## Chlorocebus sabaeus SSB Small RNA binding exonuclease protection factor La

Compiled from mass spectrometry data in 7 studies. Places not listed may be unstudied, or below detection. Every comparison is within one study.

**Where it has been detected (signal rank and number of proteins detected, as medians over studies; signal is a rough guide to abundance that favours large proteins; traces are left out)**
Vero E6 cells (Chlorocebus sabaeus with Severe acute respiratory syndrome coronavirus 2)  no. 240 of 2900 (6 studies, 220 to 1000)
COS-7 cells  no. 490 of 7900 (1 study)
Vero E6 cells  no. 1300 of 5100 (2 studies, 280 to 2200)